== cotton fiber protein (At3g60380), Arabidopsis thaliana ==

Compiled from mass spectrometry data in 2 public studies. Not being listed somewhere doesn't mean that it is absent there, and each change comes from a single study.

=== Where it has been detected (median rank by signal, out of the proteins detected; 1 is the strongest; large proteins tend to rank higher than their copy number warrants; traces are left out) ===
- seedling; no. 3500 of 5800 (1 study)

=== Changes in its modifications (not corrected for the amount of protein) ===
- S315 and/or S318 phosphorylation (AT3G60380): phosphite vs phosphate-starved — Arabidopsis thaliana suspension cell cultures — 2.3-fold higher (n=3)
- S315 and/or S318 phosphorylation (AT3G60380): phosphate vs phosphite — Arabidopsis thaliana suspension cell cultures — 3.2-fold lower (n=3)
- S386 phosphorylation (AT3G60380): phosphate vs phosphate-starved — Arabidopsis thaliana suspension cell cultures — 8.9-fold higher (n=4)
- S389 phosphorylation (AT3G60380): phosphate vs phosphate-starved — Arabidopsis thaliana suspension cell cultures — 6.7-fold higher (n=4)
- S389 phosphorylation (AT3G60380): phosphite vs phosphate-starved — Arabidopsis thaliana suspension cell cultures — 5.3-fold higher (n=3)